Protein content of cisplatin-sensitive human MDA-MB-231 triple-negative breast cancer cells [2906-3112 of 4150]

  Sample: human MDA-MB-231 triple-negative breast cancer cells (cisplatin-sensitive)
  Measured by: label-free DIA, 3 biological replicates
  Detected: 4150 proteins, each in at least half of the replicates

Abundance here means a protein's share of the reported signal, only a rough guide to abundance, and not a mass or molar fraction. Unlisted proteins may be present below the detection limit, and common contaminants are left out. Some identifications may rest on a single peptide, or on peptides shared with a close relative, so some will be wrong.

| Gene | Description | Share (ppm) | Detected in |
| --- | --- | --- | --- |
| ELOA | Elongin-A | 27 | 3/3 |
| AKAP8 | A-kinase anchor protein 8 | 27 | 3/3 |
| SERPINF1 | Pigment epithelium-derived factor | 27 | 3/3 |
| ATP5PD | ATP synthase peripheral stalk subunit d, mitochondrial | 27 | 3/3 |
| THADA | tRNA (32-2'-O)-methyltransferase regulator THADA | 27 | 3/3 |
| DHX37 | Probable ATP-dependent RNA helicase DHX37 | 27 | 3/3 |
| WDR91 | WD repeat-containing protein 91 | 27 | 3/3 |
| GRIPAP1 | GRIP1-associated protein 1 | 27 | 3/3 |
| GOSR1 | Golgi SNAP receptor complex member 1 | 27 | 3/3 |
| SF3B5 | Splicing factor 3B subunit 5 | 27 | 3/3 |
| UBE4A | Ubiquitin conjugation factor E4 A | 27 | 3/3 |
| BRK1 | Protein BRICK1 | 27 | 3/3 |
| RAB3A | Ras-related protein Rab-3A | 27 | 3/3 |
| TMEM230 | Transmembrane protein 230 | 27 | 3/3 |
| HSPA2 | Heat shock-related 70 kDa protein 2 | 27 | 3/3 |
| DCUN1D1 | DCN1-like protein 1 | 27 | 3/3 |
| ACY3 | N-acyl-aromatic-L-amino acid amidohydrolase (carboxylate-forming) | 27 | 3/3 |
| ERAL1 | GTPase Era, mitochondrial | 27 | 3/3 |
| SMARCC1 | SWI/SNF complex subunit SMARCC1 | 27 | 3/3 |
| NDC80 | Kinetochore protein NDC80 homolog | 27 | 3/3 |
| KIF13B | Kinesin-like protein KIF13B | 27 | 3/3 |
| INTS3 | Integrator complex subunit 3 | 27 | 3/3 |
| ALDH4A1 | Delta-1-pyrroline-5-carboxylate dehydrogenase, mitochondrial | 27 | 3/3 |
| CNOT11 | CCR4-NOT transcription complex subunit 11 | 26 | 3/3 |
| SPECC1 | Cytospin-B | 26 | 3/3 |
| PHAX | Phosphorylated adapter RNA export protein | 26 | 3/3 |
| BGN | Biglycan | 26 | 3/3 |
| DNTTIP2 | Deoxynucleotidyltransferase terminal-interacting protein 2 | 26 | 3/3 |
| NUDT2 | Bis(5'-nucleosyl)-tetraphosphatase [asymmetrical] | 26 | 3/3 |
| EMILIN1 | EMILIN-1 | 26 | 3/3 |
| TRRAP | Transformation/transcription domain-associated protein | 26 | 3/3 |
| COX7A2L | Cytochrome c oxidase subunit 7A2-like, mitochondrial | 26 | 3/3 |
| DIAPH1 | Protein diaphanous homolog 1 | 26 | 3/3 |
| NIT1 | Deaminated glutathione amidase | 26 | 3/3 |
| NEMP1 | Nuclear envelope integral membrane protein 1 | 26 | 2/3 |
| MARCHF5 | E3 ubiquitin-protein ligase MARCHF5 | 26 | 3/3 |
| EXOC1 | Exocyst complex component 1 | 26 | 3/3 |
| ITGA6 | Integrin alpha-6 | 26 | 3/3 |
| CPSF4 | Cleavage and polyadenylation specificity factor subunit 4 | 26 | 3/3 |
| NABP1/NABP2 | SOSS complex subunit B2 | 26 | 3/3 |
| GPAA1 | GPI-anchor transamidase component GPAA1 | 26 | 3/3 |
| EPHB4 | Ephrin type-B receptor 4 | 26 | 3/3 |
| MCM3AP | Germinal-center associated nuclear protein | 26 | 3/3 |
| PANK3 | Pantothenate kinase 3 | 26 | 3/3 |
| NCBP3 | Nuclear cap-binding protein subunit 3 | 26 | 3/3 |
| TAX1BP1 | Tax1-binding protein 1 | 26 | 3/3 |
| METTL1 | tRNA (guanine-N(7)-)-methyltransferase | 26 | 3/3 |
| FHOD1 | FH1/FH2 domain-containing protein 1 | 26 | 3/3 |
| CMTM4 | CKLF-like MARVEL transmembrane domain-containing protein 4 | 26 | 3/3 |
| TOM1L2 | TOM1-like protein 2 | 26 | 3/3 |
| HEATR5B | HEAT repeat-containing protein 5B | 26 | 3/3 |
| SMIM20 | Small integral membrane protein 20 | 26 | 3/3 |
| IFRD2 | Interferon-related developmental regulator 2 | 26 | 3/3 |
| SUMF2 | Inactive C-alpha-formylglycine-generating enzyme 2 | 26 | 3/3 |
| ATP6V0A4 | V-type proton ATPase 116 kDa subunit a 4 | 26 | 3/3 |
| RAD50 | DNA repair protein RAD50 | 26 | 3/3 |
| ACAP2 | Arf-GAP with coiled-coil, ANK repeat and PH domain-containing protein 2 | 26 | 3/3 |
| REXO4 | RNA exonuclease 4 | 26 | 3/3 |
| LTV1 | Protein LTV1 homolog | 26 | 3/3 |
| LIG3 | DNA ligase 3 | 26 | 3/3 |
| KIF22 | Kinesin-like protein KIF22 | 26 | 3/3 |
| VASP | Vasodilator-stimulated phosphoprotein | 26 | 3/3 |
| TRIM33 | E3 ubiquitin-protein ligase TRIM33 | 26 | 3/3 |
| FAM114A2 | Protein FAM114A2 | 26 | 3/3 |
| CDCA8 | Borealin | 26 | 3/3 |
| QRICH1 | Transcriptional regulator QRICH1 | 26 | 3/3 |
| SLC1A2 | Excitatory amino acid transporter 2 | 26 | 3/3 |
| FBXO3 | F-box only protein 3 | 26 | 3/3 |
| RTCA | RNA 3'-terminal phosphate cyclase | 25 | 3/3 |
| KIF23 | Kinesin-like protein KIF23 | 25 | 3/3 |
| SLC35A4 | SLC35A4 upstream open reading frame protein | 25 | 3/3 |
| VAMP2 | Vesicle-associated membrane protein 2 | 25 | 3/3 |
| SYMPK | Symplekin | 25 | 3/3 |
| BABAM1 | BRISC and BRCA1-A complex member 1 | 25 | 3/3 |
| BECN1 | Beclin-1 | 25 | 3/3 |
| NUP37 | Nucleoporin Nup37 | 25 | 3/3 |
| GMPPA | Mannose-1-phosphate guanylyltransferase regulatory subunit alpha | 25 | 3/3 |
| NDUFS6 | NADH dehydrogenase [ubiquinone] iron-sulfur protein 6, mitochondrial | 25 | 3/3 |
| UBE2T | Ubiquitin-conjugating enzyme E2 T | 25 | 2/3 |
| CTDSP1 | Carboxy-terminal domain RNA polymerase II polypeptide A small phosphatase 1 | 25 | 3/3 |
| ABCB10 | ATP-binding cassette sub-family B member 10, mitochondrial | 25 | 3/3 |
| ARID1B | AT-rich interactive domain-containing protein 1B | 25 | 3/3 |
| ADGB | Androglobin | 25 | 3/3 |
| MAX | Protein max | 25 | 3/3 |
| RNF11 | RING finger protein 11 | 25 | 3/3 |
| PEX3 | Peroxisomal biogenesis factor 3 | 25 | 3/3 |
| ZMIZ1 | Zinc finger MIZ domain-containing protein 1 | 25 | 3/3 |
| PIK3C2A | Phosphatidylinositol 4-phosphate 3-kinase C2 domain-containing subunit alpha | 25 | 3/3 |
| SPTLC1 | Serine palmitoyltransferase 1 | 25 | 3/3 |
| EBF1 | Transcription factor COE1 | 25 | 3/3 |
| CHAF1A | Chromatin assembly factor 1 subunit A | 25 | 3/3 |
| SMAP2 | Stromal membrane-associated protein 2 | 25 | 3/3 |
| EP300 | Histone acetyltransferase p300 | 25 | 3/3 |
| MORC2 | ATPase MORC2 | 25 | 3/3 |
| RAPH1 | Ras-associated and pleckstrin homology domains-containing protein 1 | 25 | 3/3 |
| TACC1 | Transforming acidic coiled-coil-containing protein 1 | 25 | 3/3 |
| CNEP1R1 | Nuclear envelope phosphatase-regulatory subunit 1 | 25 | 3/3 |
| HGH1 | Protein HGH1 homolog | 25 | 3/3 |
| PPP1R8 | Nuclear inhibitor of protein phosphatase 1 | 25 | 3/3 |
| RING1 | E3 ubiquitin-protein ligase RING1 | 25 | 3/3 |
| ECHDC1 | Ethylmalonyl-CoA decarboxylase | 25 | 3/3 |
| TINAGL1 | Tubulointerstitial nephritis antigen-like | 25 | 3/3 |
| PLCD1 | 1-phosphatidylinositol 4,5-bisphosphate phosphodiesterase delta-1 | 25 | 3/3 |
| ZFY/ZFX | Zinc finger Y-chromosomal protein | 25 | 3/3 |
| TUBGCP4 | Gamma-tubulin complex component 4 | 25 | 3/3 |
| SRSF4 | Serine/arginine-rich splicing factor 4 | 25 | 3/3 |
| TBC1D17 | TBC1 domain family member 17 | 25 | 3/3 |
| PRKAB1 | 5'-AMP-activated protein kinase subunit beta-1 | 25 | 3/3 |
| POLR1D | DNA-directed RNA polymerases I and III subunit RPAC2 | 25 | 3/3 |
| FLAD1 | FAD synthase | 25 | 3/3 |
| MRPL38 | Large ribosomal subunit protein mL38 | 25 | 3/3 |
| MARS2 | Methionine--tRNA ligase, mitochondrial | 25 | 3/3 |
| RNF20 | E3 ubiquitin-protein ligase BRE1A | 25 | 3/3 |
| CPE | Carboxypeptidase E | 25 | 3/3 |
| ZDHHC5 | Palmitoyltransferase ZDHHC5 | 25 | 3/3 |
| TRAPPC3 | Trafficking protein particle complex subunit 3 | 25 | 3/3 |
| PDCD4 | Programmed cell death protein 4 | 25 | 3/3 |
| GTF2F1 | General transcription factor IIF subunit 1 | 25 | 3/3 |
| MAPRE2 | Microtubule-associated protein RP/EB family member 2 | 24 | 3/3 |
| TXN2 | Thioredoxin, mitochondrial | 24 | 3/3 |
| CHEK1 | Serine/threonine-protein kinase Chk1 | 24 | 3/3 |
| PRIM2 | DNA primase large subunit | 24 | 3/3 |
| TAPT1 | Transmembrane anterior posterior transformation protein 1 homolog | 24 | 3/3 |
| FAM120C | Constitutive coactivator of PPAR-gamma-like protein 2 | 24 | 3/3 |
| IL6ST | Interleukin-6 receptor subunit beta | 24 | 3/3 |
| CERS2 | Ceramide synthase 2 | 24 | 3/3 |
| PPIL1 | Peptidyl-prolyl cis-trans isomerase-like 1 | 24 | 3/3 |
| RPRD2 | Regulation of nuclear pre-mRNA domain-containing protein 2 | 24 | 3/3 |
| PDXK | Pyridoxal kinase | 24 | 3/3 |
| RBBP5 | Retinoblastoma-binding protein 5 | 24 | 3/3 |
| TTN | Titin | 24 | 3/3 |
| PLCG1 | 1-phosphatidylinositol 4,5-bisphosphate phosphodiesterase gamma-1 | 24 | 3/3 |
| CAT | Catalase | 24 | 3/3 |
| HS1BP3 | HCLS1-binding protein 3 | 24 | 3/3 |
| MCTS1 | Malignant T-cell-amplified sequence 1 | 24 | 3/3 |
| UFSP2 | Ufm1-specific protease 2 | 24 | 3/3 |
| CHID1 | Chitinase domain-containing protein 1 | 24 | 3/3 |
| MRPL15 | Large ribosomal subunit protein uL15m | 24 | 3/3 |
| DDA1 | DET1- and DDB1-associated protein 1 | 24 | 3/3 |
| APOO | MICOS complex subunit MIC26 | 24 | 3/3 |
| INTS4 | Integrator complex subunit 4 | 24 | 3/3 |
| BLOC1S4 | Biogenesis of lysosome-related organelles complex 1 subunit 4 | 24 | 3/3 |
| CSNK1D | Casein kinase I isoform delta | 24 | 3/3 |
| INTS9 | Integrator complex subunit 9 | 24 | 3/3 |
| OSBPL10 | Oxysterol-binding protein-related protein 10 | 24 | 3/3 |
| PRRC1 | Protein PRRC1 | 24 | 3/3 |
| GFER | FAD-linked sulfhydryl oxidase ALR | 24 | 3/3 |
| CDK12 | Cyclin-dependent kinase 12 | 24 | 3/3 |
| ANO10 | Anoctamin-10 | 24 | 3/3 |
| ADPRS | ADP-ribosylhydrolase ARH3 | 24 | 3/3 |
| YARS2 | Tyrosine--tRNA ligase, mitochondrial | 24 | 3/3 |
| ABITRAM | Protein Abitram | 24 | 3/3 |
| INTS2 | Integrator complex subunit 2 | 24 | 3/3 |
| ATG4B | Cysteine protease ATG4B | 24 | 3/3 |
| MGST1 | Microsomal glutathione S-transferase 1 | 24 | 2/3 |
| PCM1 | Pericentriolar material 1 protein | 24 | 3/3 |
| SLC12A7 | Solute carrier family 12 member 7 | 24 | 3/3 |
| YES1 | Tyrosine-protein kinase Yes | 24 | 3/3 |
| RSL24D1 | Probable ribosome biogenesis protein RLP24 | 24 | 3/3 |
| TTC9C | Tetratricopeptide repeat protein 9C | 24 | 3/3 |
| PSMD10 | 26S proteasome non-ATPase regulatory subunit 10 | 24 | 3/3 |
| MED4 | Mediator of RNA polymerase II transcription subunit 4 | 24 | 3/3 |
| TAF15 | TATA-binding protein-associated factor 2N | 24 | 3/3 |
| GSK3A | Glycogen synthase kinase-3 alpha | 24 | 3/3 |
| CYTH3 | Cytohesin-3 | 24 | 3/3 |
| VPS52 | Vacuolar protein sorting-associated protein 52 homolog | 24 | 3/3 |
| RPE | Ribulose-phosphate 3-epimerase | 24 | 3/3 |
| R3HCC1 | R3H and coiled-coil domain-containing protein 1 | 24 | 3/3 |
| WWP2 | NEDD4-like E3 ubiquitin-protein ligase WWP2 | 23 | 3/3 |
| LUZP1 | Leucine zipper protein 1 | 23 | 3/3 |
| ARRB2 | Beta-arrestin-2 | 23 | 3/3 |
| MBD2 | Methyl-CpG-binding domain protein 2 | 23 | 3/3 |
| COLEC12 | Collectin-12 | 23 | 3/3 |
| FRYL | Protein furry homolog-like | 23 | 3/3 |
| NR2F2 | COUP transcription factor 2 | 23 | 3/3 |
| TXNDC15 | Thioredoxin domain-containing protein 15 | 23 | 3/3 |
| BUB1B | Mitotic checkpoint serine/threonine-protein kinase BUB1 beta | 23 | 3/3 |
| RCE1 | CAAX prenyl protease 2 | 23 | 3/3 |
| OSBPL8 | Oxysterol-binding protein-related protein 8 | 23 | 3/3 |
| ZNF593 | Zinc finger protein 593 | 23 | 3/3 |
| CCDC22 | Coiled-coil domain-containing protein 22 | 23 | 3/3 |
| TOR1B | Torsin-1B | 23 | 3/3 |
| DHFR2 | Dihydrofolate reductase 2, mitochondrial | 23 | 3/3 |
| EXOC8 | Exocyst complex component 8 | 23 | 3/3 |
| NIPSNAP1 | Protein NipSnap homolog 1 | 23 | 3/3 |
| CTTNBP2NL | CTTNBP2 N-terminal-like protein | 23 | 3/3 |
| IGF2R | Cation-independent mannose-6-phosphate receptor | 23 | 3/3 |
| THEM6 | Protein THEM6 | 23 | 3/3 |
| BCKDHB | 2-oxoisovalerate dehydrogenase subunit beta, mitochondrial | 23 | 3/3 |
| MCRIP1 | Mapk-regulated corepressor-interacting protein 1 | 23 | 3/3 |
| L2HGDH | L-2-hydroxyglutarate dehydrogenase, mitochondrial | 23 | 3/3 |
| SCYL2 | SCY1-like protein 2 | 23 | 3/3 |
| TUT4 | Terminal uridylyltransferase 4 | 23 | 3/3 |
| FTSJ1 | tRNA (cytidine(32)/guanosine(34)-2'-O)-methyltransferase | 23 | 3/3 |
| KDSR | 3-ketodihydrosphingosine reductase | 23 | 3/3 |
| PHF6 | PHD finger protein 6 | 23 | 3/3 |
| AHDC1 | Transcription factor Gibbin | 23 | 3/3 |
| DIP2B | Disco-interacting protein 2 homolog B | 23 | 3/3 |
| TAF9 | Transcription initiation factor TFIID subunit 9 | 23 | 3/3 |
| WDR75 | WD repeat-containing protein 75 | 23 | 3/3 |
| DGLUCY | D-glutamate cyclase, mitochondrial | 23 | 3/3 |
| MRPS9 | Small ribosomal subunit protein uS9m | 23 | 3/3 |
| ARAP1 | Arf-GAP with Rho-GAP domain, ANK repeat and PH domain-containing protein 1 | 23 | 3/3 |
| FAM76B | Protein FAM76B | 23 | 3/3 |
| ABHD17B | Alpha/beta hydrolase domain-containing protein 17B | 23 | 3/3 |
| PIP4K2B | Phosphatidylinositol 5-phosphate 4-kinase type-2 beta | 23 | 3/3 |
| XPO6 | Exportin-6 | 23 | 3/3 |